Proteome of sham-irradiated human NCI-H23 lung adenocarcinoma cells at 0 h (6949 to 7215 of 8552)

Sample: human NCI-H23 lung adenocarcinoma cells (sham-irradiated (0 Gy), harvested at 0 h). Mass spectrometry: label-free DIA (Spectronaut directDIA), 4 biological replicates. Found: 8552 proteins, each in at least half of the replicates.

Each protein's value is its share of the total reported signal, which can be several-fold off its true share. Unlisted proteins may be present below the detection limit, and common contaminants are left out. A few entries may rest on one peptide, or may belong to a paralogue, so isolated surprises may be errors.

• AFF1 – AF4/FMR2 family member 1 — 3.6 ppm
• TCP11L1 – T-complex protein 11-like protein 1 — 3.6 ppm
• NRDE2 – Nuclear exosome regulator NRDE2 — 3.6 ppm
• MFSD14B – Hippocampus abundant transcript-like protein 1 — 3.6 ppm
• ZSCAN5B – Zinc finger and SCAN domain-containing protein 5B — 3.6 ppm
• PIGB – GPI alpha-1,2-mannosyltransferase 3 — 3.6 ppm
• LIN52 – Protein lin-52 homolog — 3.6 ppm
• OSBPL6 – Oxysterol-binding protein-related protein 6 — 3.6 ppm
• OTULINL – Inactive ubiquitin thioesterase OTULINL — 3.6 ppm
• PHF20 – PHD finger protein 20 — 3.6 ppm
• TECPR1 – Tectonin beta-propeller repeat-containing protein 1 — 3.6 ppm
• PARP14 – Protein mono-ADP-ribosyltransferase PARP14 — 3.6 ppm
• SEPTIN3 – Neuronal-specific septin-3 — 3.6 ppm
• MAGEB1 – Melanoma-associated antigen B1 — 3.6 ppm
• PRKAG2 – 5'-AMP-activated protein kinase subunit gamma-2 — 3.6 ppm
• ACTR1B – Beta-centractin — 3.6 ppm
• USP34 – Ubiquitin carboxyl-terminal hydrolase 34 — 3.6 ppm
• TRAFD1 – TRAF-type zinc finger domain-containing protein 1 — 3.6 ppm
• ADARB1 – Double-stranded RNA-specific editase 1 — 3.6 ppm
• ZBTB8OS – Protein archease — 3.6 ppm
• NME2P1 – Putative nucleoside diphosphate kinase — 3.6 ppm
• JOSD1 – Josephin-1 — 3.6 ppm
• JCHAIN – Immunoglobulin J chain — 3.6 ppm
• FRRS1 – Ferric-chelate reductase 1 — 3.6 ppm
• COMMD3 – COMM domain-containing protein 3 — 3.6 ppm
• TMEM134 – Transmembrane protein 134 — 3.6 ppm
• ATXN1L – Ataxin-1-like — 3.6 ppm
• JAG1 – Protein jagged-1 — 3.6 ppm
• THAP4 – Peroxynitrite isomerase THAP4 — 3.6 ppm
• NT5C – 5'(3')-deoxyribonucleotidase, cytosolic type — 3.5 ppm
• GPBP1L1 – Vasculin-like protein 1 — 3.5 ppm
• RASSF3 – Ras association domain family member 3 — 3.5 ppm
• RMI1 – RecQ-mediated genome instability protein 1 — 3.5 ppm
• ST3GAL1 – CMP-N-acetylneuraminate-beta-galactosamide-alpha-2,3-sialyltransferase 1 — 3.5 ppm
• CCP110 – Centriolar coiled-coil protein of 110 kDa — 3.5 ppm
• FBLIM1 – Filamin-binding LIM protein 1 — 3.5 ppm
• HGSNAT – Heparan-alpha-glucosaminide N-acetyltransferase — 3.5 ppm
• KDM6A – [histone H3]-trimethyl-L-lysine(27) demethylase — 3.5 ppm
• TNFAIP8 – Tumor necrosis factor alpha-induced protein 8 — 3.5 ppm
• STEAP2 – Metalloreductase STEAP2 — 3.5 ppm
• VWF – von Willebrand factor — 3.5 ppm
• PEX2 – Peroxisome biogenesis factor 2 — 3.5 ppm
• FAM210B – Protein FAM210B, mitochondrial — 3.5 ppm
• FRMD6 – FERM domain-containing protein 6 — 3.5 ppm
• SEMA7A – Semaphorin-7A — 3.5 ppm
• PCNT – Pericentrin — 3.5 ppm
• TGS1 – Trimethylguanosine synthase — 3.5 ppm
• FNBP1 – Formin-binding protein 1 — 3.5 ppm
• WDR47 – WD repeat-containing protein 47 — 3.5 ppm
• CHD6 – Chromodomain-helicase-DNA-binding protein 6 — 3.5 ppm
• APOBEC3C – DNA dC->dU-editing enzyme APOBEC-3C — 3.5 ppm
• ELP5 – Elongator complex protein 5 — 3.5 ppm
• MAZ – Myc-associated zinc finger protein — 3.5 ppm
• ID3 – DNA-binding protein inhibitor ID-3 — 3.5 ppm
• USP32 – Ubiquitin carboxyl-terminal hydrolase 32 — 3.5 ppm
• AFAP1L2 – Actin filament-associated protein 1-like 2 — 3.5 ppm
• R3HDM4 – R3H domain-containing protein 4 — 3.5 ppm
• FSTL1 – Follistatin-related protein 1 — 3.5 ppm
• GAMT – Guanidinoacetate N-methyltransferase — 3.5 ppm
• MYO1D – Unconventional myosin-Id — 3.4 ppm
• C2orf16 – Chromosome 2 open reading frame 16 — 3.4 ppm
• CASZ1 – Zinc finger protein castor homolog 1 — 3.4 ppm
• ITGA1 – Integrin alpha-1 — 3.4 ppm
• APBB2 – Amyloid beta precursor protein binding family B member 2 — 3.4 ppm
• HOOK1 – Protein Hook homolog 1 — 3.4 ppm
• WNT5A – Protein Wnt-5a — 3.4 ppm
• APLF – Aprataxin and PNK-like factor — 3.4 ppm
• USP37 – Ubiquitin carboxyl-terminal hydrolase 37 — 3.4 ppm
• C11orf24 – Uncharacterized protein C11orf24 — 3.4 ppm
• AMY1B/AMY1C/AMY1A/… – Alpha-amylase 1B — 3.4 ppm
• TMCO3 – Transmembrane and coiled-coil domain-containing protein 3 — 3.4 ppm
• UBE3B – Ubiquitin-protein ligase E3B — 3.4 ppm
• EPS8L2 – Epidermal growth factor receptor kinase substrate 8-like protein 2 — 3.4 ppm
• ANGEL2 – Protein angel homolog 2 — 3.4 ppm
• PPP6R1 – Serine/threonine-protein phosphatase 6 regulatory subunit 1 — 3.4 ppm
• FHIP1B – FHF complex subunit HOOK-interacting protein 1B — 3.4 ppm
• PRPF39 – Pre-mRNA-processing factor 39 — 3.4 ppm
• RBM47 – RNA-binding protein 47 — 3.4 ppm
• MLLT6 – Protein AF-17 — 3.4 ppm
• SFMBT1 – Scm-like with four MBT domains protein 1 — 3.4 ppm
• GTPBP6 – Putative GTP-binding protein 6 — 3.4 ppm
• C2CD4C – C2 calcium-dependent domain-containing protein 4C — 3.4 ppm
• CCDC28A – Coiled-coil domain-containing protein 28A — 3.4 ppm
• INPP4B – Inositol polyphosphate 4-phosphatase type II — 3.4 ppm
• RC3H2 – Roquin-2 — 3.4 ppm
• STK32C – Serine/threonine-protein kinase 32C — 3.4 ppm
• TBC1D1 – TBC1 domain family member 1 — 3.4 ppm
• HKDC1 – Hexokinase HKDC1 — 3.4 ppm
• CASKIN2 – Caskin-2 — 3.4 ppm
• HELZ2 – 3'-5' exoribonuclease HELZ2 — 3.4 ppm
• ZFAND2B – AN1-type zinc finger protein 2B — 3.4 ppm
• ZNF471 – Zinc finger protein 471 — 3.4 ppm
• PRKACB – cAMP-dependent protein kinase catalytic subunit beta — 3.4 ppm
• SERPINE2 – Glia-derived nexin — 3.4 ppm
• SNAP47 – Synaptosomal-associated protein 47 — 3.4 ppm
• CCDC126 – Coiled-coil domain-containing protein 126 — 3.3 ppm
• TDRD3 – Tudor domain-containing protein 3 — 3.3 ppm
• SETD7 – Histone-lysine N-methyltransferase SETD7 — 3.3 ppm
• ZSCAN21 – Zinc finger and SCAN domain-containing protein 21 — 3.3 ppm
• DOCK6 – Dedicator of cytokinesis protein 6 — 3.3 ppm
• PPP1R16A – Protein phosphatase 1 regulatory subunit 16A — 3.3 ppm
• HSPG2 – Basement membrane-specific heparan sulfate proteoglycan core protein — 3.3 ppm
• ZBTB33 – Transcriptional regulator Kaiso — 3.3 ppm
• RAD17 – Cell cycle checkpoint protein RAD17 — 3.3 ppm
• UNK – RING finger protein unkempt homolog — 3.3 ppm
• ARHGEF39 – Rho guanine nucleotide exchange factor 39 — 3.3 ppm
• DHRS11 – Dehydrogenase/reductase SDR family member 11 — 3.3 ppm
• PDP2 – [Pyruvate dehydrogenase [acetyl-transferring]]-phosphatase 2, mitochondrial — 3.3 ppm
• GATA3 – Trans-acting T-cell-specific transcription factor GATA-3 — 3.3 ppm
• METTL18 – Histidine protein methyltransferase 1 homolog — 3.3 ppm
• HROB – Homologous recombination OB-fold protein — 3.3 ppm
• IREB2 – Iron-responsive element-binding protein 2 — 3.3 ppm
• DCAF11 – DDB1- and CUL4-associated factor 11 — 3.3 ppm
• PRPSAP1 – Phosphoribosyl pyrophosphate synthase-associated protein 1 — 3.3 ppm
• FBXW10B/FBXW10 – F-box and WD repeat domain containing protein 10B — 3.3 ppm
• B4GALT5 – Beta-1,4-galactosyltransferase 5 — 3.3 ppm
• RAC3 – Rac family small GTPase 3 — 3.3 ppm
• ATP9A – Probable phospholipid-transporting ATPase IIA — 3.3 ppm
• IFT74 – Intraflagellar transport protein 74 homolog — 3.3 ppm
• CDH3 – Cadherin-3 — 3.3 ppm
• RCN3 – Reticulocalbin-3 — 3.3 ppm
• FBXL3 – F-box/LRR-repeat protein 3 — 3.3 ppm
• FAM111B – Serine protease FAM111B — 3.3 ppm
• TBCK – TBC domain-containing protein kinase-like protein — 3.3 ppm
• CNEP1R1 – Nuclear envelope phosphatase-regulatory subunit 1 — 3.3 ppm
• PGM2L1 – Glucose 1,6-bisphosphate synthase — 3.3 ppm
• TM2D2 – TM2 domain-containing protein 2 — 3.3 ppm
• PODXL2 – Podocalyxin-like protein 2 — 3.3 ppm
• RNF4 – E3 ubiquitin-protein ligase RNF4 — 3.2 ppm
• MANBA – Beta-mannosidase — 3.2 ppm
• WDR7 – WD repeat-containing protein 7 — 3.2 ppm
• SPHK1 – Sphingosine kinase 1 — 3.2 ppm
• EPDR1 – Mammalian ependymin-related protein 1 — 3.2 ppm
• FAM234A – Protein FAM234A — 3.2 ppm
• RBP7 – Retinoid-binding protein 7 — 3.2 ppm
• CTSH – Pro-cathepsin H — 3.2 ppm
• ARHGAP11A – Rho GTPase-activating protein 11A — 3.2 ppm
• DYNLL2 – Dynein light chain 2, cytoplasmic — 3.2 ppm
• ACSS1 – Acetyl-coenzyme A synthetase 2-like, mitochondrial — 3.2 ppm
• DGKA – Diacylglycerol kinase alpha — 3.2 ppm
• TMCC1 – Transmembrane and coiled-coil domains protein 1 — 3.2 ppm
• DISP2 – Protein dispatched homolog 2 — 3.2 ppm
• RBM38 – RNA-binding protein 38 — 3.2 ppm
• NEK3 – Serine/threonine-protein kinase Nek3 — 3.2 ppm
• TMEM267 – Transmembrane protein 267 — 3.2 ppm
• SENP5 – Sentrin-specific protease 5 — 3.2 ppm
• BLTP1 – Bridge-like lipid transfer protein family member 1 — 3.2 ppm
• RNF26 – E3 ubiquitin-protein ligase RNF26 — 3.2 ppm
• CD276 – CD276 antigen — 3.2 ppm
• NPAT – Protein NPAT — 3.2 ppm
• TTC7A – Tetratricopeptide repeat protein 7A — 3.2 ppm
• ARSK – Arylsulfatase K — 3.2 ppm
• APC – Adenomatous polyposis coli protein — 3.2 ppm
• TBPL1 – TATA box-binding protein-like 1 — 3.2 ppm
• SH3D19 – SH3 domain-containing protein 19 — 3.2 ppm
• TBC1D22A – TBC1 domain family member 22A — 3.2 ppm
• DONSON – Protein downstream neighbor of Son — 3.2 ppm
• SPART – Spartin — 3.2 ppm
• MRPL52 – Large ribosomal subunit protein mL52 — 3.2 ppm
• EMB – Embigin — 3.2 ppm
• DLK2 – Protein delta homolog 2 — 3.2 ppm
• DNAL1 – Dynein axonemal light chain 1 — 3.2 ppm
• NOCT – Nocturnin — 3.2 ppm
• ARHGAP29 – Rho GTPase-activating protein 29 — 3.2 ppm
• CSGALNACT2 – Chondroitin sulfate N-acetylgalactosaminyltransferase 2 — 3.2 ppm
• CALCOCO1 – Calcium-binding and coiled-coil domain-containing protein 1 — 3.2 ppm
• UBOX5 – RING finger protein 37 — 3.2 ppm
• PLEKHG3 – Pleckstrin homology and RhoGEF domain containing G3 — 3.2 ppm
• SLC18B1 – MFS-type transporter SLC18B1 — 3.2 ppm
• RNF8 – E3 ubiquitin-protein ligase RNF8 — 3.2 ppm
• BIN1 – Myc box-dependent-interacting protein 1 — 3.2 ppm
• VSIG10 – V-set and immunoglobulin domain-containing protein 10 — 3.2 ppm
• WDR59 – GATOR2 complex protein WDR59 — 3.2 ppm
• DUSP14 – Dual specificity protein phosphatase 14 — 3.2 ppm
• BCORL1 – BCL-6 corepressor-like protein 1 — 3.2 ppm
• CCPG1 – Cell cycle progression protein 1 — 3.2 ppm
• TCEAL1 – Transcription elongation factor A protein-like 1 — 3.2 ppm
• SLC26A6 – Solute carrier family 26 member 6 — 3.2 ppm
• APCS – Serum amyloid P-component — 3.2 ppm
• ATE1 – Arginyl-tRNA--protein transferase 1 — 3.2 ppm
• HOMEZ – Homeobox and leucine zipper protein Homez — 3.2 ppm
• PRKAR1B – cAMP-dependent protein kinase type I-beta regulatory subunit — 3.2 ppm
• CFAP36 – Cilia- and flagella-associated protein 36 — 3.1 ppm
• MPP2 – MAGUK p55 subfamily member 2 — 3.1 ppm
• TICAM1 – TIR domain-containing adapter molecule 1 — 3.1 ppm
• TASP1 – Threonine aspartase 1 — 3.1 ppm
• PGAP1 – GPI inositol-deacylase — 3.1 ppm
• ATXN10 – Ataxin 10 — 3.1 ppm
• TAF1B – TATA box-binding protein-associated factor RNA polymerase I subunit B — 3.1 ppm
• BMP5 – Bone morphogenetic protein 5 — 3.1 ppm
• ATAD2 – ATPase family AAA domain-containing protein 2 — 3.1 ppm
• EPPK1 – Epiplakin — 3.1 ppm
• CPT1C – Palmitoyl thioesterase CPT1C — 3.1 ppm
• CCDC77 – Coiled-coil domain-containing protein 77 — 3.1 ppm
• BCAR3 – Breast cancer anti-estrogen resistance protein 3 — 3.1 ppm
• ANKMY2 – Ankyrin repeat and MYND domain-containing protein 2 — 3.1 ppm
• ERN1 – Serine/threonine-protein kinase/endoribonuclease IRE1 — 3.1 ppm
• ZMYM1 – Zinc finger MYM-type protein 1 — 3.1 ppm
• EPB41 – Protein 4.1 — 3.1 ppm
• SPTLC3 – Serine palmitoyltransferase 3 — 3.1 ppm
• RABL6 – Rab-like protein 6 — 3.1 ppm
• PRKCE – Protein kinase C epsilon type — 3.1 ppm
• AKR1C3 – Aldo-keto reductase family 1 member C3 — 3.1 ppm
• CDCA7L – Cell division cycle-associated 7-like protein — 3.1 ppm
• PTPN14 – Tyrosine-protein phosphatase non-receptor type 14 — 3.1 ppm
• SCAI – Protein SCAI — 3.1 ppm
• CDK11A – Cyclin-dependent kinase 11A — 3.1 ppm
• TSC1 – Hamartin — 3.1 ppm
• SARAF – Store-operated calcium entry-associated regulatory factor — 3.1 ppm
• RBBP8 – DNA endonuclease RBBP8 — 3.1 ppm
• DYNC2H1 – Cytoplasmic dynein 2 heavy chain 1 — 3.1 ppm
• TNNI3 – Troponin I, cardiac muscle — 3.1 ppm
• MANBAL – Protein MANBAL — 3.1 ppm
• BID – BH3-interacting domain death agonist — 3.1 ppm
• SV2A – Synaptic vesicle glycoprotein 2A — 3.1 ppm
• RESF1 – Retroelement silencing factor 1 — 3.1 ppm
• BLTP3A – Bridge-like lipid transfer protein family member 3A — 3.1 ppm
• LAGE3 – EKC/KEOPS complex subunit LAGE3 — 3.1 ppm
• MICALL2 – MICAL-like protein 2 — 3.1 ppm
• WASF3 – Actin-binding protein WASF3 — 3.1 ppm
• DVL1 – Segment polarity protein dishevelled homolog DVL-1 — 3.1 ppm
• ACOT4 – Peroxisomal succinyl-coenzyme A thioesterase — 3.1 ppm
• PAN3 – PAN2-PAN3 deadenylation complex subunit PAN3 — 3.1 ppm
• MTAP – S-methyl-5'-thioadenosine phosphorylase — 3.1 ppm
• DMXL2 – DmX-like protein 2 — 3.1 ppm
• DGCR6L – Protein DGCR6L — 3.1 ppm
• TDP1 – Tyrosyl-DNA phosphodiesterase 1 — 3.1 ppm
• MAP3K11 – Mitogen-activated protein kinase kinase kinase 11 — 3.1 ppm
• HAUS1 – HAUS augmin-like complex subunit 1 — 3.1 ppm
• ZNF516 – Zinc finger protein 516 — 3.1 ppm
• KLHL4 – Kelch-like protein 4 — 3.1 ppm
• DDHD1 – Phospholipase DDHD1 — 3.1 ppm
• FAM120C – Constitutive coactivator of PPAR-gamma-like protein 2 — 3.1 ppm
• TM2D1 – TM2 domain-containing protein 1 — 3.1 ppm
• CEP192 – Centrosomal protein of 192 kDa — 3.1 ppm
• SLC1A3 – Excitatory amino acid transporter 1 — 3.1 ppm
• CAMKMT – Calmodulin-lysine N-methyltransferase — 3.1 ppm
• FAM83G – Protein FAM83G — 3.1 ppm
• MAPK9 – Mitogen-activated protein kinase 9 — 3.1 ppm
• SNX30 – Sorting nexin-30 — 3.1 ppm
• BBS7 – BBSome complex member BBS7 — 3 ppm
• LRATD2 – Protein LRATD2 — 3 ppm
• CCDC97 – Coiled-coil domain-containing protein 97 — 3 ppm
• ZBTB2 – Zinc finger and BTB domain-containing protein 2 — 3 ppm
• PPP1R37 – Protein phosphatase 1 regulatory subunit 37 — 3 ppm
• FCHSD1 – F-BAR and double SH3 domains protein 1 — 3 ppm
• TCEA2 – Transcription elongation factor A protein 2 — 3 ppm
• PCNX1 – Pecanex-like protein 1 — 3 ppm
• KCNQ5 – Potassium voltage-gated channel subfamily KQT member 5 — 3 ppm
• HIRA – Protein HIRA — 3 ppm
• FERRY3 – Ferry endosomal RAB5 effector complex subunit 3 — 3 ppm
• LAMB3 – Laminin subunit beta-3 — 3 ppm
• HERPUD1 – Homocysteine-responsive endoplasmic reticulum-resident ubiquitin-like domain member 1 protein — 3 ppm
• RAD51 – DNA repair protein RAD51 homolog 1 — 3 ppm
• SNTA1 – Alpha-1-syntrophin — 3 ppm
• FANCB – Fanconi anemia group B protein — 3 ppm
• AGFG2 – Arf-GAP domain and FG repeat-containing protein 2 — 3 ppm
• MELTF – Melanotransferrin — 3 ppm
• EVI5 – Ecotropic viral integration site 5 protein homolog — 3 ppm
• SIPA1L1 – Signal-induced proliferation-associated 1-like protein 1 — 3 ppm
• SHISA4 – Protein shisa-4 — 3 ppm
• MCF2L – Guanine nucleotide exchange factor DBS — 3 ppm
• ZNF740 – Zinc finger protein 740 — 3 ppm
• C2CD2L – Phospholipid transfer protein C2CD2L — 3 ppm
• RNF10 – E3 ubiquitin-protein ligase RNF10 — 3 ppm
• EDEM2 – ER degradation-enhancing alpha-mannosidase-like protein 2 — 3 ppm
• MFSD9 – Major facilitator superfamily domain-containing protein 9 — 3 ppm